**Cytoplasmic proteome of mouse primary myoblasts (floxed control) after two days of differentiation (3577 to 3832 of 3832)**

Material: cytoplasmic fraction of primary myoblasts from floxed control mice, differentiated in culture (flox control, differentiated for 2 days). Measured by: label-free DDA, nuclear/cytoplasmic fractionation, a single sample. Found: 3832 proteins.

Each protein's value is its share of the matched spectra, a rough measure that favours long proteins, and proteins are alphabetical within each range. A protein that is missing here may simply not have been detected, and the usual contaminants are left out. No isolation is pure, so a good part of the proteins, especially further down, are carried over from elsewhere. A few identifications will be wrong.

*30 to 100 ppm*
  Acyl-CoA dehydrogenase family member 11 (Acad11): annotated in: peroxisome and mitochondrion
  Acyl-Coenzyme A dehydrogenase family, member 12 (Acad12)
  Activin receptor type-1 (Acvr1): annotated in: membrane
  A disintegrin and metalloproteinase with thrombospondin motifs 1 (Adamts1): annotated in: secreted and extracellular space
  Alcohol dehydrogenase 1 (Adh1): annotated in: cytoplasm
  Allograft inflammatory factor 1-like (Aif1l): annotated in: cytoplasm and cytoskeleton
  Ferroptosis suppressor protein 1 (Aifm2): annotated in: lipid droplet and cell membrane
  Polyunsaturated fatty acid 5-lipoxygenase (Alox5): annotated in: cytoplasm and nucleus
  THO complex subunit 4 (Alyref): annotated in: nucleus and cytoplasm
  Angiopoietin-4 (Angpt4): annotated in: secreted
  Ankyrin-3 (Ank3): annotated in: cytoplasm and cytoskeleton
  AP-3 complex subunit mu-2 (Ap3m2): annotated in: Golgi and cytoplasmic vesicle membrane
  Apolipoprotein E (Apoe): annotated in: secreted and extracellular space
  Armadillo repeat-containing protein 1 (Armc1): annotated in: cytoplasm and mitochondrion
  Actin-related protein 2/3 complex subunit 5 (Arpc5): annotated in: cytoplasm and cytoskeleton
  Arylsulfatase K (Arsk): annotated in: secreted and lysosome
  Adipocyte-related X-chromosome expressed sequence 1 (Arxes1): annotated in: endoplasmic reticulum
  Activating signal cointegrator 1 complex subunit 1 (Ascc1): annotated in: nucleus
  Tether containing UBX domain for GLUT4 (Aspscr1): annotated in: endomembrane system and endoplasmic reticulum
  ATPase family AAA domain-containing protein 3A (Atad3a): annotated in: mitochondrion
  ATP synthase F(0) complex subunit g, mitochondrial (Atp5mg): annotated in: mitochondrion
  V-type proton ATPase subunit G 1 (Atp6v1g1): annotated in: apical cell membrane
  Methylglutaconyl-CoA hydratase, mitochondrial (Auh): annotated in: mitochondrion
  Cell death regulator Aven (Aven): annotated in: endomembrane system
  Beta-1,4-galactosyltransferase 1 (B4galt1): annotated in: Golgi and cell membrane
  BAR/IMD domain-containing adapter protein 2 (Baiap2): annotated in: cytoplasm and membrane
  BAR/IMD domain-containing adapter protein 2-like 1 (Baiap2l1): annotated in: cytoplasm and cytoskeleton
  Bcl-2 homologous antagonist/killer (Bak1): annotated in: mitochondrion
  2-oxoisovalerate dehydrogenase subunit beta, mitochondrial (Bckdhb): annotated in: mitochondrion
  Beclin-1 (Becn1): annotated in: cytoplasm and Golgi
  Biogenesis of lysosome-related organelles complex 1 subunit 5 (Bloc1s5)
  BMP-2-inducible protein kinase (Bmp2k): annotated in: nucleus
  Complement C4-B (C4b): annotated in: secreted and cell surface
  Voltage-dependent L-type calcium channel subunit beta-1 (Cacnb1): annotated in: cell membrane and sarcolemma
  Calpain-3 (Capn3): annotated in: cytoplasm and nucleus
  Caveolin-3 (Cav3): annotated in: Golgi and cell membrane
  3-oxoacyl-[acyl-carrier-protein] reductase (Cbr4): annotated in: mitochondrion
  Coiled-coil domain-containing protein 134 (Ccdc134): annotated in: endoplasmic reticulum and secreted
  Coiled-coil domain-containing protein 80 (Ccdc80): annotated in: secreted and extracellular space
  CCN family member 1 (Ccn1): annotated in: secreted
  Cyclin-Y-like protein 1 (Ccnyl1): annotated in: cell membrane
  CD151 antigen (Cd151): annotated in: cell membrane
  Anaphase-promoting complex subunit CDC26 (Cdc26): annotated in: nucleus
  CUGBP Elav-like family member 1 (Celf1): annotated in: nucleus and cytoplasm
  Choline/ethanolaminephosphotransferase 1 (Cept1): annotated in: endoplasmic reticulum and nucleus
  Inactive glycosyltransferase 25 family member 3 (Cercam): annotated in: endoplasmic reticulum
  Ceramide synthase 2 (Cers2): annotated in: endoplasmic reticulum
  Mitochondrial intermembrane space import and assembly protein 40 (Chchd4): annotated in: mitochondrion
  Charged multivesicular body protein 1a (Chmp1a): annotated in: cytoplasm and endosome membrane
  Charged multivesicular body protein 2a (Chmp2a): annotated in: late endosome membrane and cytoplasm
  Metal transporter CNNM4 (Cnnm4): annotated in: cell membrane
  COMM domain-containing protein 4 (Commd4): annotated in: cytoplasm and nucleus
  COMM domain-containing protein 5 (Commd5): annotated in: nucleus and cytoplasm
  Coatomer subunit zeta-2 (Copz2): annotated in: cytoplasm and cytosol
  Coronin-7 (Coro7): annotated in: Golgi and cytoplasmic vesicle
  Cytochrome c oxidase subunit 5A, mitochondrial (Cox5a): annotated in: mitochondrion
  Cleavage stimulation factor subunit 2 (Cstf2): annotated in: nucleus
  C-terminal-binding protein 2 (Ctbp2): annotated in: nucleus and synapse
  CBP80/20-dependent translation initiation factor (Ctif): annotated in: cytoplasm and perinuclear region
  DAZ-associated protein 1 (Dazap1): annotated in: cytoplasm and nucleus
  DCN1-like protein 5 (Dcun1d5): annotated in: nucleus and cytoplasm
  DDRGK domain-containing protein 1 (Ddrgk1): annotated in: endoplasmic reticulum
  Probable ATP-dependent RNA helicase DDX20 (Ddx20): annotated in: cytoplasm and nucleus
  ATP-dependent RNA helicase DDX42 (Ddx42): annotated in: cytoplasm and nucleus
  7-dehydrocholesterol reductase (Dhcr7): annotated in: endoplasmic reticulum
  Short-chain dehydrogenase/reductase 3 (Dhrs3): annotated in: membrane
  ATP-dependent DNA/RNA helicase DHX36 (Dhx36): annotated in: nucleus and cytoplasm
  Disco interacting protein 2 homolog C (Dip2c)
  Divergent protein kinase domain 2A (Dipk2a): annotated in: Golgi and cytoplasmic vesicle
  Dynein axonemal assembly factor 10 (Dnaaf10): annotated in: dynein axonemal particle
  Dynein, axonemal, heavy chain 10 (Dnah10)
  Dual specificity protein phosphatase 23 (Dusp23): annotated in: cytoplasm and cytosol
  Dynein light chain Tctex-type 3 (Dynlt3): annotated in: nucleus and cytoplasm
  Enoyl-CoA delta isomerase 2 (Eci2): annotated in: mitochondrion and peroxisome
  Eukaryotic translation initiation factor 2D (Eif2d): annotated in: cytoplasm
  Eukaryotic translation initiation factor 4E type 2 (Eif4e2): annotated in: cytoplasm and p-body
  ER membrane protein complex subunit 4 (Emc4): annotated in: endoplasmic reticulum
  Ectonucleoside triphosphate diphosphohydrolase 1 (Entpd1): annotated in: membrane and caveola
  Transcription and mRNA export factor ENY2 (Eny2): annotated in: nucleus and nucleoplasm
  Ephrin type-A receptor 2 (Epha2): annotated in: cell membrane and cell projection
  Enhancer of rudimentary homolog (Erh): annotated in: nucleus
  Exocyst complex component 6B (Exoc6b)
  Nuclease EXOG, mitochondrial (Exog): annotated in: mitochondrion
  Tyrosine-protein kinase Fer (Fer): annotated in: cytoplasm and cytoskeleton
  Forkhead box protein K1 (Foxk1): annotated in: nucleus and cytoplasm
  RNA-binding protein FXR2 (Fxr2): annotated in: cytoplasm and cytoplasmic ribonucleoprotein granule
  Large ribosomal subunit protein mL64 (Gadd45gip1): annotated in: mitochondrion and nucleus
  Gap junction alpha-1 protein (Gja1): annotated in: cell membrane and cell junction
  Protein GOLM2 (Golm2): annotated in: membrane
  Glutathione peroxidase 3 (Gpx3): annotated in: secreted
  Protein C10 (Grcc10): annotated in: cytoplasm
  Glutathione S-transferase theta-2 (Gstt2): annotated in: cytoplasm and cytosol
  PTB domain-containing engulfment adapter protein 1 (Gulp1): annotated in: cytoplasm
  Heterogeneous nuclear ribonucleoprotein H2 (Hnrnph2): annotated in: nucleus and nucleoplasm
  Heterogeneous nuclear ribonucleoprotein Q (Hnrnpr)
  Heat shock protein beta-3 (Hspb3): annotated in: cytoplasm and nucleus
  Insulin-like growth factor-binding protein 4 (Igfbp4): annotated in: secreted
  Iron-responsive element-binding protein 2 (Ireb2): annotated in: cytoplasm
  Probable E3 ubiquitin-protein ligase IRF2BPL (Irf2bpl): annotated in: nucleus
  Isochorismatase domain-containing protein 1 (Isoc1)
  Integrin alpha-3 (Itga3): annotated in: cell membrane and cell projection
  Integrin alpha-9 (Itga9): annotated in: membrane
  Junctophilin-2 (Jph2): annotated in: cell membrane and sarcoplasmic reticulum membrane
  ER lumen protein-retaining receptor 2 (Kdelr2): annotated in: endoplasmic reticulum and Golgi
  ER lumen protein-retaining receptor 3 (Kdelr3): annotated in: endoplasmic reticulum and Golgi
  Uncharacterized protein KIAA1671 (Kiaa1671)
  Kinesin-like protein KIF1B (Kif1b): annotated in: cytoplasm and cytoskeleton
  Kinesin-associated protein 3 (Kifap3)
  LEM domain-containing protein 2 (Lemd2): annotated in: nucleus and cytoplasm
  VIP36-like protein (Lman2l): annotated in: endoplasmic reticulum and Golgi
  Leiomodin-2 (Lmod2): annotated in: cytoplasm and myofibril
  Lon protease homolog 2, peroxisomal (Lonp2): annotated in: peroxisome
  Lysyl oxidase homolog 2 (Loxl2): annotated in: secreted and extracellular space
  Volume-regulated anion channel subunit LRRC8C (Lrrc8c): annotated in: cell membrane and endoplasmic reticulum
  U6 snRNA-associated Sm-like protein LSm4 (Lsm4): annotated in: nucleus
  U6 snRNA-associated Sm-like protein LSm8 (Lsm8): annotated in: nucleus
  Protein mago nashi homolog (Magoh): annotated in: nucleus and cytoplasm
  Dual specificity mitogen-activated protein kinase kinase 3 (Map2k3)
  Mitogen-activated protein kinase kinase kinase 7 (Map3k7): annotated in: cytoplasm and cell membrane
  Magnesium-dependent phosphatase 1 (Mdp1)
  eEF1A lysine and N-terminal methyltransferase (Mettl13): annotated in: cytoplasm and nucleus
  Matrix Gla protein (Mgp): annotated in: secreted
  Neprilysin (Mme): annotated in: cell membrane
  Large ribosomal subunit protein bL17m (Mrpl17): annotated in: mitochondrion
  Large ribosomal subunit protein bL19m (Mrpl19): annotated in: mitochondrion
  Large ribosomal subunit protein bL20m (Mrpl20): annotated in: mitochondrion
  Large ribosomal subunit protein bL28m (Mrpl28): annotated in: mitochondrion
  Large ribosomal subunit protein bL33m (Mrpl33): annotated in: mitochondrion
  Large ribosomal subunit protein mL41 (Mrpl41): annotated in: mitochondrion
  Large ribosomal subunit protein mL44 (Mrpl44): annotated in: mitochondrion
  Large ribosomal subunit protein uL29m (Mrpl47): annotated in: mitochondrion
  Small ribosomal subunit protein uS11m (Mrps11): annotated in: mitochondrion
  Small ribosomal subunit protein bS16m (Mrps16): annotated in: mitochondrion
  Small ribosomal subunit protein bS1m (Mrps28): annotated in: mitochondrion
  Small ribosomal subunit protein bS6m (Mrps6): annotated in: mitochondrion
  Ribosome-recycling factor, mitochondrial (Mrrf): annotated in: mitochondrion
  RNA-binding protein Musashi homolog 2 (Msi2): annotated in: cytoplasm
  NADH-ubiquinone oxidoreductase chain 1 (Mtnd1): annotated in: mitochondrion
  Mitochondrial transcription rescue factor 1 (Mtres1): annotated in: mitochondrion
  Myomesin-2 (Myom2)
  N-acetylglucosamine-1-phosphodiester alpha-N-acetylglucosaminidase (Nagpa): annotated in: Golgi
  NADH dehydrogenase [ubiquinone] 1 alpha subcomplex subunit 11 (Ndufa11): annotated in: mitochondrion
  NADH dehydrogenase [ubiquinone] 1 alpha subcomplex subunit 3 (Ndufa3): annotated in: mitochondrion
  NADH dehydrogenase [ubiquinone] 1 alpha subcomplex subunit 6 (Ndufa6): annotated in: mitochondrion
  Acyl carrier protein, mitochondrial (Ndufab1): annotated in: mitochondrion
  Complex I intermediate-associated protein 30, mitochondrial (Ndufaf1): annotated in: mitochondrion
  NADH dehydrogenase [ubiquinone] 1 alpha subcomplex assembly factor 4 (Ndufaf4): annotated in: mitochondrion and membrane
  NADH dehydrogenase [ubiquinone] 1 beta subcomplex subunit 1 (Ndufb1): annotated in: mitochondrion
  NADH dehydrogenase [ubiquinone] 1 beta subcomplex subunit 6 (Ndufb6): annotated in: mitochondrion
  Nebulin (Neb)
  Negative elongation factor D (Nelfcd): annotated in: nucleus
  Nuclear factor 1 X-type (Nfix): annotated in: nucleus
  Nucleoside diphosphate kinase, mitochondrial (Nme4): annotated in: mitochondrion
  Nucleoplasmin-3 (Npm3): annotated in: nucleus and nucleolus
  Deubiquitinase OTUD6B (Otud6b)
  Mitochondrial inner membrane protein OXA1L (Oxa1l): annotated in: mitochondrion
  Protein mono-ADP-ribosyltransferase PARP12 (Parp12): annotated in: nucleus and Golgi
  Pterin-4-alpha-carbinolamine dehydratase 2 (Pcbd2)
  Inactive tyrosine-protein kinase PEAK1 (Peak1): annotated in: cytoplasm and cytoskeleton
  Pescadillo homolog (Pes1): annotated in: nucleus and nucleolus
  PHD finger-like domain-containing protein 5A (Phf5a): annotated in: nucleus
  Phosphatidylinositol 4-phosphate 3-kinase C2 domain-containing subunit alpha (Pik3c2a): annotated in: cell membrane and cytoplasmic vesicle
  1-phosphatidylinositol 3-phosphate 5-kinase (Pikfyve): annotated in: endosome membrane and early endosome membrane
  Phosphatidylinositol 5-phosphate 4-kinase type-2 alpha (Pip4k2a): annotated in: cell membrane and nucleus
  Pleckstrin homology domain-containing family A member 2 (Plekha2): annotated in: cytoplasm and cell membrane
  Pleckstrin homology domain-containing family F member 1 (Plekhf1): annotated in: nucleus and cytoplasm
  Calcium-independent phospholipase A2-gamma (Pnpla8): annotated in: endoplasmic reticulum and mitochondrion
  DNA-directed RNA polymerase II subunit RPB3 (Polr2c): annotated in: nucleus
  E3 ubiquitin-protein ligase PPP1R11 (Ppp1r11)
  Serine/threonine-protein phosphatase 2A 56 kDa regulatory subunit gamma isoform (Ppp2r5c): annotated in: nucleus and chromosome
  Serine/threonine-protein phosphatase 4 regulatory subunit 3A (Ppp4r3a): annotated in: cytoplasm and cytoskeleton
  5'-AMP-activated protein kinase subunit beta-1 (Prkab1)
  Major prion protein (Prnp): annotated in: cell membrane and Golgi
  Pre-mRNA-processing-splicing factor 8 (Prpf8): annotated in: nucleus
  Proteasome subunit beta type-8 (Psmb8): annotated in: cytoplasm and nucleus
  Proteasome assembly chaperone 3 (Psmg3)
  Phosphatidylglycerophosphatase and protein-tyrosine phosphatase 1 (Ptpmt1): annotated in: mitochondrion
  Pumilio homolog 2 (Pum2): annotated in: cytoplasm and cytoplasmic granule
  PX domain-containing protein kinase-like protein (Pxk): annotated in: cytoplasm and cell membrane
  KH domain-containing RNA-binding protein QKI (Qki): annotated in: cytoplasm and nucleus
  Ras-related protein Rab-8B (Rab8b): annotated in: cell membrane and cytoplasmic vesicle
  RNA-binding protein with multiple splicing (Rbpms): annotated in: nucleus and cytoplasm
  RalBP1-associated Eps domain-containing protein 1 (Reps1): annotated in: membrane and clathrin-coated pit
  Rho-related GTP-binding protein RhoB (Rhob): annotated in: late endosome membrane and cell membrane
  Regulator of MON1-CCZ1 complex (Rmc1): annotated in: lysosome and late endosome membrane
  E3 ubiquitin-protein ligase RNF170 (Rnf170): annotated in: endoplasmic reticulum
  Protein XRP2 (Rp2): annotated in: cell membrane and cell projection
  Large ribosomal subunit protein eL29 (Rpl29): annotated in: cytoplasm
  Large ribosomal subunit protein P1 (Rplp1)
  RNA polymerase-associated protein RTF1 homolog (Rtf1): annotated in: nucleus and nucleoplasm
  Protein S100-A16 (S100a16): annotated in: nucleus and nucleolus
  Store-operated calcium entry-associated regulatory factor (Saraf): annotated in: endoplasmic reticulum
  Protein transport protein Sec61 subunit beta (Sec61b): annotated in: endoplasmic reticulum
  Septin-5 (Septin5): annotated in: cytoplasm and cytoskeleton
  R86 (Serpinb9b)
  Splicing factor 3A subunit 3 (Sf3a3): annotated in: nucleus
  Splicing factor 3B subunit 1 (Sf3b1): annotated in: nucleus
  Splicing factor 3B subunit 5 (Sf3b5): annotated in: nucleus
  Alpha-sarcoglycan (Sgca): annotated in: cell membrane and sarcolemma
  Delta-sarcoglycan (Sgcd): annotated in: cell membrane and sarcolemma
  Gamma-sarcoglycan (Sgcg): annotated in: cell membrane and sarcolemma
  Leucine-rich repeat protein SHOC-2 (Shoc2): annotated in: cytoplasm and nucleus
  Mitochondrial outer membrane protein SLC25A46 (Slc25a46): annotated in: mitochondrion
  Proton-coupled zinc antiporter SLC30A5 (Slc30a5): annotated in: Golgi and cytoplasmic vesicle
  UDP-galactose translocator (Slc35a2): annotated in: Golgi
  Metal cation symporter ZIP14 (Slc39a14): annotated in: cell membrane and apical cell membrane
  Small acidic protein (Smap)
  U5 small nuclear ribonucleoprotein 200 kDa helicase (Snrnp200): annotated in: nucleus
  Sterol O-acyltransferase 1 (Soat1): annotated in: endoplasmic reticulum
  Squalene monooxygenase (Sqle): annotated in: microsome membrane and endoplasmic reticulum
  Proto-oncogene tyrosine-protein kinase Src (Src): annotated in: cell membrane and mitochondrion
  Serine/arginine-rich splicing factor 1 (Srsf1): annotated in: cytoplasm and nucleus
  Serine/arginine-rich splicing factor 2 (Srsf2): annotated in: nucleus and nucleoplasm
  RNA polymerase II subunit A C-terminal domain phosphatase SSU72 (Ssu72): annotated in: nucleus and cytoplasm
  CMP-N-acetylneuraminate-beta-galactosamide-alpha-2,3-sialyltransferase 1 (St3gal1): annotated in: Golgi and secreted
  CST complex subunit STN1 (Stn1): annotated in: nucleus and chromosome
  Syntaxin-16 (Stx16): annotated in: Golgi
  Extracellular sulfatase Sulf-1 (Sulf1): annotated in: endoplasmic reticulum and Golgi
  Syncoilin (Sync): annotated in: cytoplasm and perinuclear region
  Nesprin-1 (Syne1): annotated in: nucleus and cytoplasm
  Synaptojanin-1 (Synj1): annotated in: cytoplasm and perinuclear region
  Synaptojanin-2-binding protein (Synj2bp): annotated in: mitochondrion and cytoplasm
  Synaptophysin-like protein 1 (Sypl1): annotated in: cytoplasmic vesicle membrane and melanosome
  Transforming acidic coiled-coil-containing protein 2 (Tacc2): annotated in: cytoplasm and nucleus
  TBC1 domain family member 10A (Tbc1d10a): annotated in: cell projection and microvillus
  Tubulin-specific chaperone C (Tbcc): annotated in: cytoplasm
  Tudor domain-containing protein 7 (Tdrd7): annotated in: cytoplasm
  Transcription factor A, mitochondrial (Tfam): annotated in: mitochondrion and nucleus
  Thymocyte nuclear protein 1 (Thyn1): annotated in: nucleus
  Cytotoxic granule associated RNA binding protein TIA1 (Tia1): annotated in: nucleus and cytoplasm
  Mitochondrial import inner membrane translocase subunit Tim17-B (Timm17b): annotated in: mitochondrion
  Mitochondrial import inner membrane translocase subunit Tim8 A (Timm8a1): annotated in: mitochondrion
  Calcium load-activated calcium channel (Tmco1): annotated in: endoplasmic reticulum and Golgi
  Transmembrane protein 126A (Tmem126a): annotated in: mitochondrion
  Protein kish-A (Tmem167a): annotated in: Golgi
  Thioredoxin-related transmembrane protein 4 (Tmx4): annotated in: nucleus and endoplasmic reticulum
  Nucleoprotein TPR (Tpr): annotated in: nucleus and nuclear pore complex
  Tripartite motif-containing 12C (Trim12c)
  E3 ubiquitin-protein ligase TRIM56 (Trim56): annotated in: cytoplasm
  TRIO and F-actin-binding protein (Triobp): annotated in: nucleus and cytoplasm
  TSC22 domain family protein 1 (Tsc22d1): annotated in: cytoplasm and nucleus
  E3 ubiquitin-protein ligase UBR5 (Ubr5): annotated in: nucleus and cytoplasm
  Ubiquitin-conjugating enzyme E2 variant 3 (Uevld)
  Vesicle-associated membrane protein 3 (Vamp3): annotated in: early endosome membrane and recycling endosome membrane
  Versican core protein (Vcan): annotated in: secreted and extracellular space
  Vacuolar protein sorting-associated protein 26C (Vps26c): annotated in: endosome
  Vacuolar protein sorting-associated protein 33B (Vps33b): annotated in: late endosome membrane and lysosome
  Vacuolar protein sorting-associated protein 8 homolog (Vps8)
  Tryptophan--tRNA ligase, mitochondrial (Wars2): annotated in: mitochondrion
  Actin nucleation-promoting factor WASL (Wasl): annotated in: cytoplasm and cytoskeleton
  WW domain-binding protein 11 (Wbp11): annotated in: nucleus and cytoplasm
  WD repeat-containing protein 37 (Wdr37): annotated in: cytoplasm and nucleus
  WD repeat-containing protein 48 (Wdr48): annotated in: nucleus and cytoplasm
  WAS/WASL-interacting protein family member 1 (Wipf1): annotated in: cytoplasmic vesicle and cytoplasm
  Zinc finger C3HC-type protein 1 (Zc3hc1): annotated in: nucleus
  Palmitoyltransferase ZDHHC17 (Zdhhc17): annotated in: Golgi and cytoplasmic vesicle membrane